Mus musculus Prefoldin subunit 3 (Vbp1) (entries 1 to 186 of 373)

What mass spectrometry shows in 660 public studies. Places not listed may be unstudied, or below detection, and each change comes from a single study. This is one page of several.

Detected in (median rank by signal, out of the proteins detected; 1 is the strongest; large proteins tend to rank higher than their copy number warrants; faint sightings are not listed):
full-grown oocytes; #380 of 3200 (2 studies, 300 to 450)
pancreatic cancer organoids; #480 of 5100 (1 study)
cultured hippocampal neurons; #470 of 4400 (1 study)
late 2-cell embryo; #520 of 5200 (2 studies, 510 to 520)
late 1-cell embryo; #520 of 5200 (2 studies, 500 to 540)
spermatocytes; #610 of 7000 (1 study)
lung fibroblasts; #610 of 7100 (1 study)
MII oocytes; #460 of 3800 (4 studies, 220 to 590)
hepatoma cells; #730 of 8600 (1 study)
cortical neurons (Mus musculus with West Nile virus); #550 of 4800 (1 study)
oocytes and preimplantation embryos; #440 of 2600 (1 study)
renal proximal tubule cells; #400 of 2000 (1 study)
neocortex; #670 of 5100 (1 study)
thalamus; #890 of 8800 (1 study)
morula; #550 of 3300 (3 studies, 370 to 670)
gastruloids; #690 of 5000 (1 study)
embryonic cerebral cortex; #770 of 6200 (2 studies, 470 to 1100)
lens fiber cells; #480 of 2300 (1 study)
germinal vesicle oocytes; #620 of 3800 (2 studies, 470 to 770)
neuroblastoma tumor; #940 of 8200 (2 studies, 750 to 1100)
2-cell embryo; #450 of 1800 (2 studies, 440 to 460)
lymph node T cells; #880 of 7000 (1 study)
1-cell embryo; #470 of 2000 (2 studies, 460 to 480)
4-cell embryo; #480 of 2000 (3 studies, 460 to 530)
NSC-34 cells; #850 of 6300 (1 study)
spermatogonia; #840 of 5900 (2 studies, 810 to 860)
ventral tegmental area; #620 of 3200 (1 study)
lung adenocarcinoma cells; #810 of 5500 (1 study)
B16-F10 cells; #940 of 7400 (1 study)
spinal cord neural stem cells; #820 of 5400 (1 study)
metaphase II oocytes; #470 of 1600 (1 study)
embryo; #860 of 5400 (2 studies, 460 to 1200)
B16 cells; #870 of 5600 (1 study)
GT1-7 cells; #720 of 3700 (1 study)
iKras PDAC cells; #860 of 5100 (1 study)
Hepa 1-6 cells; #950 of 6100 (2 studies, 750 to 1100)
lens; #670 of 3100 (2 studies, 540 to 810)
embryo head; #1100 of 7400 (1 study)
retinal progenitor cells; #890 of 4700 (1 study)
CD8+ T cells; #1000 of 6500 (14 studies, middle half 800 to 1500)
Hoxb8 progenitor cells; #900 of 4800 (1 study)
neural stem cells; #830 of 4000 (3 studies, 760 to 1400)
Renca cells; #400 of 920 (1 study)
mini-oocytes; #1000 of 6000 (1 study)
cortical neurons; #960 of 5200 (8 studies, middle half 730 to 1200)
activated splenocytes; #950 of 5000 (1 study)
ML-1 cells; #1200 of 7000 (1 study)
skin fibroblasts; #1000 of 5400 (1 study)
pancreatic beta cells; #720 of 2700 (2 studies, 370 to 1100)
Neuro-2a cells; #1000 of 5200 (4 studies, 870 to 1100)
LLC cells; #1000 of 5500 (1 study)
8-cell embryo; #610 of 1900 (4 studies, 490 to 650)
embryonic stem cells; #990 of 4900 (26 studies, middle half 770 to 1100)
pluripotent stem cells; #1200 of 7000 (1 study)
Hoxb8-FL cells; #740 of 2600 (1 study)
BV-2 cells; #1100 of 6200 (3 studies, 1100 to 2800)
head; #1100 of 5800 (1 study)
leukemia stem cells; #1200 of 6100 (2 studies, 1100 to 1200)
C2C12 myoblasts; #620 of 1700 (1 study)
pancreatic cancer cells; #1300 of 7100 (1 study)
frontal cortex; #980 of 4200 (3 studies, 630 to 2100)
Ba/F3 cells; #1100 of 4900 (3 studies, 970 to 1300)
activated B cells; #1300 of 7800 (2 studies, 1200 to 1400)
CD4+ T cells; #1200 of 6600 (8 studies, middle half 1100 to 1700)
hippocampal CA pyramidal cell layer; #930 of 3800 (1 study)
intestinal crypts; #970 of 4100 (1 study)
hematopoietic progenitor cells; #1300 of 6600 (1 study)
reticulocytes; #690 of 2000 (1 study)
oocytes; #710 of 2000 (8 studies, middle half 550 to 860)
γδT17 cells; #1200 of 6100 (1 study)
intestine; #1200 of 6000 (4 studies, 770 to 1800)
blood progenitor cells; #1500 of 8300 (1 study)
B cells; #1300 of 6000 (3 studies, 1200 to 2200)
diaphragm; #1300 of 6100 (1 study)
MH22a cells; #1300 of 6300 (1 study)
CLU177 cells; #1100 of 4100 (1 study)
olfactory bulb; #1000 of 3600 (3 studies, 830 to 1200)
synovial fluid cells; #930 of 3100 (1 study)
C2C12 myotubes; #1000 of 3700 (4 studies, 710 to 2900)
granulosa cells; #940 of 3200 (1 study)
RAW264.7 cells (Mus musculus with Streptococcus suis); #890 of 2800 (1 study)
cortical cultures; #880 of 2700 (2 studies, 640 to 1100)
MPC3 cells; #860 of 2500 (1 study)
Th17 cells; #1200 of 4600 (2 studies, 780 to 1600)
pre-B cells; #950 of 3000 (2 studies, 680 to 1200)
primary neurons; #1700 of 9200 (1 study)
neural progenitor cells; #1200 of 4600 (2 studies, 970 to 1400)
somites; #1500 of 7500 (1 study)
lung neutrophils; #1100 of 3800 (1 study)
blood basophils; #1100 of 3700 (1 study)
cortical cultures (Mus musculus with Human alphaherpesvirus 1); #1200 of 4100 (1 study)
immortalized bone marrow-derived macrophages; #1200 of 4400 (5 studies, 920 to 1900)
MIN6 cells; #1400 of 5600 (2 studies, 1200 to 1500)
dentate gyrus granule cell layer; #1100 of 3700 (1 study)
blastocyst; #1200 of 4300 (4 studies, 950 to 1300)
podocytes; #1600 of 7400 (1 study)
Hoxb8-derived macrophages; #1300 of 5100 (2 studies, 990 to 1600)
nucleus accumbens; #1100 of 3400 (2 studies, 1000 to 1100)
cardiac outflow tract; #1500 of 6200 (1 study)
posterior presomitic mesoderm; #1600 of 7400 (1 study)
small cell lung cancer cells; #1400 of 5700 (1 study)
muscle-tendon junction; #1100 of 3400 (1 study)
NIH-3T3 cells; #1300 of 4600 (8 studies, middle half 1100 to 1400)
prefrontal cortex; #1400 of 5600 (4 studies, 1200 to 1700)
anterior presomitic mesoderm; #1600 of 7500 (1 study)
T-cell blasts; #1200 of 4100 (1 study)
cultured microglia; #1600 of 7000 (1 study)
skeletal muscle; #1200 of 3700 (12 studies, middle half 1000 to 1500)
quadriceps muscle; #1100 of 3100 (3 studies, 1000 to 1200)
calvarial osteoblasts; #1300 of 4800 (1 study)
astrocytes; #1600 of 6800 (2 studies, 920 to 2300)
glomeruli; #1900 of 9700 (1 study)
hypothalamus; #1200 of 3900 (9 studies, middle half 1200 to 1300)
pancreatic islets; #1500 of 5700 (6 studies, 930 to 1600)
bEnd.3 cells; #1400 of 5300 (2 studies, 1200 to 1600)
peritoneal mast cells; #1400 of 4700 (1 study)
LM3 cells; #1500 of 5800 (1 study)
striatum; #1500 of 5700 (7 studies, 860 to 1800)
embryonic fibroblasts; #1400 of 4800 (26 studies, middle half 1100 to 1500)
peritoneal exudate cells; #1400 of 4700 (1 study)
AML cells; #1500 of 5600 (1 study)
cytotoxic T cells; #1600 of 6600 (5 studies, 1100 to 1800)
fibroblasts; #1600 of 6400 (2 studies, 1500 to 1700)
activated T cells; #970 of 2300 (1 study)
round spermatids; #1600 of 6100 (2 studies, 1500 to 1700)
bone marrow-derived macrophages; #1500 of 5600 (10 studies, middle half 1300 to 2000)
AML12 cells; #1300 of 4100 (3 studies, 1200 to 1600)
peritoneal macrophages; #1700 of 6800 (1 study)
mast cells; #1700 of 6600 (1 study)
muscle; #1200 of 3500 (2 studies, 920 to 1500)
CGR8 cells; #1600 of 6000 (1 study)
cortical projection neurons; #800 of 1400 (1 study)
mammary tumor cells; #1100 of 2800 (2 studies, 940 to 1300)
Th2 cells; #1800 of 7200 (2 studies, 950 to 2600)
blood plasma; #1000 of 2400 (1 study)
MutuDC cells; #1700 of 6400 (1 study)
peripheral nerve; #1200 of 2900 (1 study)
brain; #1500 of 4700 (42 studies, middle half 1300 to 1700)
corpus callosum; #1600 of 5100 (2 studies, 1100 to 2000)
ovary; #1800 of 6900 (2 studies, 1500 to 2200)
rectus femoris muscle; #1100 of 2700 (1 study)
midbrain; #1600 of 5100 (1 study)
bone marrow; #1700 of 6200 (3 studies, 1600 to 2100)
soleus muscle; #1500 of 4500 (6 studies, 1300 to 2000)
T cells; #1700 of 6100 (3 studies, 1200 to 2000)
blood myeloid cells; #1800 of 6000 (1 study)
primary myoblasts; #1600 of 5000 (2 studies, 870 to 2400)
left atrium; #1600 of 5300 (2 studies, 1200 to 2100)
back skin; #1400 of 3600 (1 study)
forepaw; #1300 of 3500 (1 study)
sublingual gland; #1400 of 3900 (1 study)
neural retina; #1800 of 6200 (2 studies, 1600 to 2000)
N9 microglia; #1800 of 6300 (1 study)
cortico-hippocampal neurons; #1400 of 3800 (1 study)
heart; #1500 of 4100 (27 studies, middle half 1200 to 2000)
RAW264.7 cells; #1600 of 5100 (4 studies, 1100 to 2300)
preCFU-E bone marrow progenitors; #1500 of 4400 (1 study)
hippocampus; #1500 of 4400 (39 studies, middle half 1200 to 1900)
cerebral cortex; #1700 of 5600 (12 studies, middle half 1400 to 2000)
Hoxb8-derived neutrophils; #1500 of 3900 (1 study)
hippocampal neurons; #2000 of 7300 (2 studies, 1700 to 2300)
spleen; #1900 of 6300 (12 studies, middle half 1500 to 2400)
jejunum; #1700 of 5400 (3 studies, 1200 to 3300)
cortex; #1500 of 4200 (3 studies, 1500 to 1600)
right atrium; #1800 of 5500 (2 studies, 1400 to 2100)
pancreas; #2100 of 7400 (2 studies, 1900 to 2200)
hepatocytes; #1800 of 5800 (4 studies, 830 to 4500)
macrophages; #1800 of 5500 (2 studies, 1700 to 1800)
type II pneumocytes; #960 of 1600 (1 study)
bone marrow pro/pre-B cells; #1500 of 4200 (1 study)
BMA3.1A7 cells; #1800 of 5500 (1 study)
retina; #1600 of 4500 (9 studies, middle half 1500 to 1700)
small intestine; #1900 of 6000 (2 studies, 1800 to 1900)
sciatic nerve; #1800 of 5500 (6 studies, 920 to 2800)
spinal cord; #1400 of 3300 (5 studies, 1000 to 1500)
brainstem; #1700 of 5000 (2 studies, 1200 to 2200)
Pfa1 embryonic fibroblasts; #1100 of 1900 (1 study)
cerebellum; #1800 of 5700 (8 studies, middle half 1300 to 2100)
gastrocnemius muscle; #1500 of 3800 (4 studies, 1100 to 1900)
forebrain; #1700 of 4700 (2 studies, 1200 to 2100)
stomach; #2200 of 7700 (3 studies, 1900 to 2400)
muscle satellite cells; #1300 of 2700 (1 study)
right ventricle; #1700 of 4900 (3 studies, 1400 to 2100)
spleen B cells; #1900 of 5900 (2 studies, 1900 to 2000)
left ventricle; #1800 of 4900 (4 studies, 1500 to 3000)
fetal liver HSPCs; #1500 of 3800 (1 study)